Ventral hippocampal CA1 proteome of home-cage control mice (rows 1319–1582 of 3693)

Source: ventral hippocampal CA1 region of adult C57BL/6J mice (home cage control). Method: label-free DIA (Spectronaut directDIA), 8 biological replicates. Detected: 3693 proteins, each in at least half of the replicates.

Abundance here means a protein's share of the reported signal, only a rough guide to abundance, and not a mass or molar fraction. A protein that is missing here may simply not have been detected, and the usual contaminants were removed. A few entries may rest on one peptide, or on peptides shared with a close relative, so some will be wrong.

rank,gene_name,protein,amount (ppm)
1319,Tomm40,Mitochondrial import receptor subunit TOM40 homolog,99
1320,Rims1,Regulating synaptic membrane exocytosis protein 1,98
1321,Tars1,"Threonine--tRNA ligase 1, cytoplasmic",98
1322,Klc1,Kinesin light chain 1,98
1323,Ccar2,Cell cycle and apoptosis regulator protein 2,98
1324,Kars1,Lysine--tRNA ligase,98
1325,Ube2l3,Ubiquitin-conjugating enzyme E2 L3,98
1326,Atxn10,Ataxin-10,98
1327,Pdk2,"[Pyruvate dehydrogenase (acetyl-transferring)] kinase isozyme 2, mitochondrial",98
1328,Cryab,Alpha-crystallin B chain,98
1329,Ndufa3,NADH dehydrogenase [ubiquinone] 1 alpha subcomplex subunit 3,98
1330,Fah,Fumarylacetoacetase,98
1331,Copb2,Coatomer subunit beta',97
1332,Mccc2,"Methylcrotonoyl-CoA carboxylase beta chain, mitochondrial",97
1333,Gcdh,"Glutaryl-CoA dehydrogenase, mitochondrial",97
1334,Rps7,Small ribosomal subunit protein eS7,96
1335,Grm3,Metabotropic glutamate receptor 3,96
1336,Bub3,Mitotic checkpoint protein BUB3,96
1337,Aspa,Aspartoacylase,96
1338,Gucy1b1,Guanylate cyclase soluble subunit beta-1,96
1339,Arhgef2,Rho guanine nucleotide exchange factor 2,96
1340,Ank3,Ankyrin-3,96
1341,Pnpo,Pyridoxine-5'-phosphate oxidase,96
1342,Psmd5,26S proteasome non-ATPase regulatory subunit 5,96
1343,Efr3b,Protein EFR3 homolog B,96
1344,Tpp1,Tripeptidyl-peptidase 1,95
1345,Mtnd4,NADH-ubiquinone oxidoreductase chain 4,95
1346,Trappc5,Trafficking protein particle complex subunit 5,95
1347,Cul5,Cullin-5,95
1348,RTRAF,"RNA transcription, translation and transport factor protein",95
1349,Impact,Protein IMPACT,94
1350,Tf,Serotransferrin,94
1351,Ksr1,Kinase suppressor of Ras 1,94
1352,Adam23,Disintegrin and metalloproteinase domain-containing protein 23,94
1353,Eci1,"Enoyl-CoA delta isomerase 1, mitochondrial",94
1354,Prpsap2,Phosphoribosyl pyrophosphate synthase-associated protein 2,94
1355,Hsd17b12,Very-long-chain 3-oxoacyl-CoA reductase,94
1356,Blvra,Biliverdin reductase A,94
1357,Opa3,Optic atrophy 3 protein homolog,94
1358,Dlgap1,Disks large-associated protein 1,94
1359,Msn,Moesin,94
1360,Pfdn2,Prefoldin subunit 2,94
1361,Eif3a,Eukaryotic translation initiation factor 3 subunit A,93
1362,Atp5pf,"ATP synthase peripheral stalk subunit F6, mitochondrial",93
1363,Syt2,Synaptotagmin-2,93
1364,Coasy,Bifunctional coenzyme A synthase,93
1365,Ap1m1,AP-1 complex subunit mu-1,93
1366,Txnrd1,"Thioredoxin reductase 1, cytoplasmic",93
1367,Vps51,Vacuolar protein sorting-associated protein 51 homolog,93
1368,Eml2,Echinoderm microtubule-associated protein-like 2,93
1369,Pls3,Plastin-3,93
1370,Nif3l1,NIF3-like protein 1,93
1371,Oxsr1,Serine/threonine-protein kinase OSR1,93
1372,Prkcd,Protein kinase C delta type,93
1373,Ube2i,SUMO-conjugating enzyme UBC9,92
1374,Gnl1,Guanine nucleotide-binding protein-like 1,92
1375,Sorbs2,Sorbin and SH3 domain-containing protein 2,92
1376,Rpl28,Large ribosomal subunit protein eL28,92
1377,Fau,Ubiquitin-like FUBI-ribosomal protein eS30 fusion protein,92
1378,Actr1b,Beta-centractin,92
1379,Ruvbl1,RuvB-like 1,92
1380,Cyrib,CYFIP-related Rac1 interactor B,92
1381,Vps4a,Vacuolar protein sorting-associated protein 4A,92
1382,Sh3gl2,Endophilin-A1,92
1383,Rangap1,Ran GTPase-activating protein 1,92
1384,Cacng3,Voltage-dependent calcium channel gamma-3 subunit,92
1385,Snx2,Sorting nexin-2,91
1386,Gatd1,Glutamine amidotransferase-like class 1 domain-containing protein 1,91
1387,Gng12,Guanine nucleotide-binding protein G(I)/G(S)/G(O) subunit gamma-12,91
1388,Acaa1a,"3-ketoacyl-CoA thiolase A, peroxisomal",91
1389,Trappc4,Trafficking protein particle complex subunit 4,91
1390,Gak,Cyclin-G-associated kinase,91
1391,Pafah1b3,Platelet-activating factor acetylhydrolase IB subunit alpha1,90
1392,Sf3b1,Splicing factor 3B subunit 1,90
1393,Chl1,Neural cell adhesion molecule L1-like protein,90
1394,Eif3b,Eukaryotic translation initiation factor 3 subunit B,90
1395,Smap2,Stromal membrane-associated protein 2,90
1396,Gabarapl2,Gamma-aminobutyric acid receptor-associated protein-like 2,90
1397,Iars1,"Isoleucine--tRNA ligase, cytoplasmic",90
1398,Pcyt2,Ethanolamine-phosphate cytidylyltransferase,90
1399,Acot9,"Acyl-coenzyme A thioesterase 9, mitochondrial",89
1400,Gnai3,Guanine nucleotide-binding protein G(i) subunit alpha-3,89
1401,Rps21,Small ribosomal subunit protein eS21,89
1402,Acsf2,"Medium-chain acyl-CoA ligase ACSF2, mitochondrial",89
1403,Gsn,Gelsolin,89
1404,Wfs1,Wolframin,89
1405,Myl6,Myosin light polypeptide 6,89
1406,Xpo1,Exportin-1,89
1407,Rab5c,Ras-related protein Rab-5C,89
1408,Hsbp1,Heat shock factor-binding protein 1,88
1409,Comtd1,Catechol O-methyltransferase domain-containing protein 1,88
1410,App,Amyloid-beta precursor protein,88
1411,Mtmr2,"Phosphatidylinositol-3,5-bisphosphate 3-phosphatase MTMR2",88
1412,Arsb,Arylsulfatase B,88
1413,Mecp2,Methyl-CpG-binding protein 2,88
1414,Elfn2,Protein phosphatase 1 regulatory subunit 29,88
1415,Gmppb,Mannose-1-phosphate guanylyltransferase catalytic subunit beta,88
1416,Map2k4,Dual specificity mitogen-activated protein kinase kinase 4,88
1417,Camkk1,Calcium/calmodulin-dependent protein kinase kinase 1,88
1418,S100b,Protein S100-B,87
1419,Chchd6,MICOS complex subunit Mic25,87
1420,Cds2,Phosphatidate cytidylyltransferase 2,87
1421,Flna,Filamin-A,87
1422,Psmd3,26S proteasome non-ATPase regulatory subunit 3,87
1423,Eipr1,EARP and GARP complex-interacting protein 1,87
1424,Ckap5,Cytoskeleton-associated protein 5,87
1425,G3bp2,Ras GTPase-activating protein-binding protein 2,87
1426,Rps23,Small ribosomal subunit protein uS12,87
1427,Lynx1,Ly-6/neurotoxin-like protein 1,87
1428,Hibch,"3-hydroxyisobutyryl-CoA hydrolase, mitochondrial",86
1429,Pfas,Phosphoribosylformylglycinamidine synthase,86
1430,Psmd6,26S proteasome non-ATPase regulatory subunit 6,86
1431,Prkacb,cAMP-dependent protein kinase catalytic subunit beta,86
1432,Serpinb6,Serpin B6,86
1433,Gorasp2,Golgi reassembly-stacking protein 2,86
1434,Arcn1,Coatomer subunit delta,86
1435,Ehd4,EH domain-containing protein 4,86
1436,Mtdh,Protein LYRIC,86
1437,Pak2,Serine/threonine-protein kinase PAK 2,86
1438,Pitpna,Phosphatidylinositol transfer protein alpha isoform,85
1439,Exog,"Nuclease EXOG, mitochondrial",85
1440,Pde1b,"Dual specificity calcium/calmodulin-dependent 3',5'-cyclic nucleotide phosphodiesterase 1B",85
1441,Snx1,Sorting nexin-1,85
1442,Prrt3,Proline-rich transmembrane protein 3,85
1443,Prkar1b,cAMP-dependent protein kinase type I-beta regulatory subunit,85
1444,Scn2b,Sodium channel regulatory subunit beta-2,85
1445,Abhd12,Lysophosphatidylserine lipase ABHD12,85
1446,Vbp1,Prefoldin subunit 3,85
1447,Dync1li2,Cytoplasmic dynein 1 light intermediate chain 2,85
1448,Adss1,Adenylosuccinate synthetase isozyme 1,85
1449,Tomm34,Mitochondrial import receptor subunit TOM34,84
1450,Khdrbs1,"KH domain-containing, RNA-binding, signal transduction-associated protein 1",84
1451,Sms,Spermine synthase,84
1452,Nos1,Nitric oxide synthase 1,84
1453,Ssb,Lupus La protein homolog,84
1454,Preb,Guanine nucleotide-exchange factor SEC12,84
1455,Otud6b,Deubiquitinase OTUD6B,84
1456,Actr10,Actin-related protein 10,84
1457,Ddx17,Probable ATP-dependent RNA helicase DDX17,84
1458,Gmpr,GMP reductase 1,84
1459,Ezr,Ezrin,84
1460,Hnrnph2,Heterogeneous nuclear ribonucleoprotein H2,84
1461,Coa3,"Cytochrome c oxidase assembly factor 3 homolog, mitochondrial",84
1462,Sult4a1,Sulfotransferase 4A1,84
1463,Shisa7,Protein shisa-7,84
1464,Plcxd3,PI-PLC X domain-containing protein 3,83
1465,Macf1,"Microtubule-actin cross-linking factor 1, isoforms 1/2/3/4",83
1466,Pdia4,Protein disulfide-isomerase A4,83
1467,Apex1,DNA repair nuclease/redox regulator APEX1,83
1468,Tprg1l,Tumor protein p63-regulated gene 1-like protein,82
1469,Ubqln2,Ubiquilin-2,82
1470,Dbt,"Lipoamide acyltransferase component of branched-chain alpha-keto acid dehydrogenase complex, mitochondrial",82
1471,Ftl1,Ferritin light chain 1,82
1472,Fam98b,Protein FAM98B,82
1473,Lasp1,LIM and SH3 domain protein 1,82
1474,Gabbr2,Gamma-aminobutyric acid type B receptor subunit 2,82
1475,Adk,Adenosine kinase,82
1476,Ssr1,Translocon-associated protein subunit alpha,82
1477,Ccdc177,Coiled-coil domain-containing protein 177,81
1478,Surf4,Surfeit locus protein 4,81
1479,Hebp1,Heme-binding protein 1,81
1480,Arpc5,Actin-related protein 2/3 complex subunit 5,81
1481,Dctn5,Dynactin subunit 5,81
1482,Dgkb,Diacylglycerol kinase beta,81
1483,Nsfl1c,NSFL1 cofactor p47,81
1484,Slc25a25,Mitochondrial adenyl nucleotide antiporter SLC25A25,81
1485,Itpr1,"Inositol 1,4,5-trisphosphate-gated calcium channel ITPR1",81
1486,Nap1l4,Nucleosome assembly protein 1-like 4,81
1487,Tnfaip8l3,Tumor necrosis factor alpha-induced protein 8-like protein 3,81
1488,Slc27a4,Long-chain fatty acid transport protein 4,81
1489,Eif4a1,Eukaryotic initiation factor 4A-I,81
1490,Sf3b3,Splicing factor 3B subunit 3,81
1491,Pycr3,Pyrroline-5-carboxylate reductase 3,80
1492,Mars1,"Methionine--tRNA ligase, cytoplasmic",80
1493,Nmt1,Glycylpeptide N-tetradecanoyltransferase 1,80
1494,Myo18a,Unconventional myosin-XVIIIa,80
1495,Bag6,Large proline-rich protein BAG6,80
1496,Acad8,"Isobutyryl-CoA dehydrogenase, mitochondrial",80
1497,Syt7,Synaptotagmin-7,80
1498,Rhog,Rho-related GTP-binding protein RhoG,80
1499,Nova1,RNA-binding protein Nova-1,80
1500,Bles03,UPF0696 protein C11orf68 homolog,80
1501,Cntn2,Contactin-2,80
1502,Clybl,"Citramalyl-CoA lyase, mitochondrial",80
1503,Strap,Serine-threonine kinase receptor-associated protein,80
1504,Rps15,Small ribosomal subunit protein uS19,79
1505,Gpx1,Glutathione peroxidase 1,79
1506,Fhl1,Four and a half LIM domains protein 1,79
1507,Tsn,Translin,79
1508,Eif2a,Eukaryotic translation initiation factor 2A,79
1509,Etf1,Eukaryotic peptide chain release factor subunit 1,79
1510,Hsdl1,Inactive hydroxysteroid dehydrogenase-like protein 1,79
1511,Mmut,"Methylmalonyl-CoA mutase, mitochondrial",79
1512,Eif4g2,Eukaryotic translation initiation factor 4 gamma 2,78
1513,Hycc2,Hyccin 2,78
1514,Arhgap44,Rho GTPase-activating protein 44,78
1515,Acot11,Acyl-coenzyme A thioesterase 11,78
1516,Sec31a,Protein transport protein Sec31A,78
1517,Cdh13,Cadherin-13,78
1518,Gabrg2,Gamma-aminobutyric acid receptor subunit gamma-2,78
1519,Arf4,ADP-ribosylation factor 4,78
1520,Pdk1,"[Pyruvate dehydrogenase (acetyl-transferring)] kinase isozyme 1, mitochondrial",78
1521,Mpp1,55 kDa erythrocyte membrane protein,78
1522,Pdcd10,Programmed cell death protein 10,78
1523,Rpl9,Large ribosomal subunit protein uL6,78
1524,Snrpe,Small nuclear ribonucleoprotein E,78
1525,Ap1s1,AP-1 complex subunit sigma-1A,78
1526,Setd7,Histone-lysine N-methyltransferase SETD7,78
1527,Slc12a2,Solute carrier family 12 member 2,78
1528,Araf,Serine/threonine-protein kinase A-Raf,77
1529,Pip4k2a,Phosphatidylinositol 5-phosphate 4-kinase type-2 alpha,77
1530,Arrb1,Beta-arrestin-1,77
1531,Ppm1a,Protein phosphatase 1A,77
1532,Fubp1,Far upstream element-binding protein 1,77
1533,Acadvl,"Very long-chain specific acyl-CoA dehydrogenase, mitochondrial",77
1534,Iqsec2,IQ motif and SEC7 domain-containing protein 2,77
1535,Timm44,Mitochondrial import inner membrane translocase subunit TIM44,77
1536,Sgtb,Small glutamine-rich tetratricopeptide repeat-containing protein beta,77
1537,Lars1,"Leucine--tRNA ligase, cytoplasmic",76
1538,Tsr2,Pre-rRNA-processing protein TSR2 homolog,76
1539,Ap1g1,AP-1 complex subunit gamma-1,76
1540,Cacnb1,Voltage-dependent L-type calcium channel subunit beta-1,76
1541,Elavl4,ELAV-like protein 4,76
1542,Echdc1,Ethylmalonyl-CoA decarboxylase,76
1543,Rab23,Ras-related protein Rab-23,76
1544,Impdh2,Inosine-5'-monophosphate dehydrogenase 2,76
1545,Astn1,Astrotactin-1,76
1546,Slc6a7,Sodium-dependent proline transporter,76
1547,Flad1,FAD synthase,76
1548,Cnksr2,Connector enhancer of kinase suppressor of ras 2,76
1549,Ptpn9,Tyrosine-protein phosphatase non-receptor type 9,76
1550,Tiprl,TIP41-like protein,75
1551,Prkar1a,cAMP-dependent protein kinase type I-alpha regulatory subunit,75
1552,Tmed9,Transmembrane emp24 domain-containing protein 9,75
1553,Rapgef4,Rap guanine nucleotide exchange factor 4,75
1554,Uba2,SUMO-activating enzyme subunit 2,75
1555,Atp9a,Probable phospholipid-transporting ATPase IIA,75
1556,Nae1,NEDD8-activating enzyme E1 regulatory subunit,75
1557,Tmx2,Thioredoxin-related transmembrane protein 2,75
1558,Sae1,SUMO-activating enzyme subunit 1,75
1559,Kctd12,BTB/POZ domain-containing protein KCTD12,75
1560,Fermt2,Fermitin family homolog 2,75
1561,Zc2hc1a,Zinc finger C2HC domain-containing protein 1A,75
1562,Timm9,Mitochondrial import inner membrane translocase subunit Tim9,74
1563,Cmbl,Carboxymethylenebutenolidase homolog,74
1564,Adcy9,Adenylate cyclase type 9,74
1565,Gabrb3,Gamma-aminobutyric acid receptor subunit beta-3,74
1566,Ube2o,(E3-independent) E2 ubiquitin-conjugating enzyme UBE2O,74
1567,Dbi,Acyl-CoA-binding protein,74
1568,Dlgap4,Disks large-associated protein 4,74
1569,Mtco1,Cytochrome c oxidase subunit 1,74
1570,Xpo7,Exportin-7,74
1571,Eif3i,Eukaryotic translation initiation factor 3 subunit I,74
1572,Rap1gap2,Rap1 GTPase-activating protein 2,74
1573,Eif3e,Eukaryotic translation initiation factor 3 subunit E,74
1574,Adprh,ADP-ribosylhydrolase ARH1,74
1575,Sez6l2,Seizure 6-like protein 2,74
1576,Ppm1g,Protein phosphatase 1G,74
1577,Chordc1,Cysteine and histidine-rich domain-containing protein 1,74
1578,Cmpk2,"UMP-CMP kinase 2, mitochondrial",73
1579,Hmox2,Heme oxygenase 2,73
1580,Epn2,Epsin-2,73
1581,Mlec,Malectin,73
1582,Exoc7,Exocyst complex component 7,73